**PI 18:1_20:4;O3**

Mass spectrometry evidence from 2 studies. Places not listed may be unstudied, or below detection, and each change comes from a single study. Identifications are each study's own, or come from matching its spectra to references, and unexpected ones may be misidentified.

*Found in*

MDA-MB-231 cells (Homo sapiens) — 1 study

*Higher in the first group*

human MDA-MB-231 breast cancer cells | 10 µM RSL3 vs DMSO, 2 h | 3.1× (n=6)
human MDA-MB-231 breast cancer cells | 1 µM RSL3 vs DMSO, 2 h, in control shRNA cells | 3.3× (n=3)
human MDA-MB-231 breast cancer cells | 10 µM RSL3 vs DMSO, 2 h, in control shRNA cells | 3.4× (n=3)
human MDA-MB-231 breast cancer cells | 1 µM RSL3 (2 h) vs DMSO | 4.2× (n=6)
human MDA-MB-231 breast cancer cells | 1 µM compound 1 (2 h) vs DMSO | 17× (n=3)
human MDA-MB-231 breast cancer cells | 3 µM compound 1 (2 h) vs DMSO | 28× (n=3)
human MDA-MB-231 breast cancer cells | 10 µM compound 1 (2 h) vs DMSO | 56× (n=3); this study has 3 more such comparisons

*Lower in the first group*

human MDA-MB-231 breast cancer cells | Zeb1 knockdown vs control shRNA, DMSO, 2 h | 17× (n=3)
human MDA-MB-231 breast cancer cells | Zeb1 knockdown vs control shRNA, 1 µM RSL3, 2 h | 39× (n=3)
human MDA-MB-231 breast cancer cells | RSL3 plus ferrostatin-1 vs RSL3 alone, 1 µM RSL3 for 2 h | 8.5× (n=3)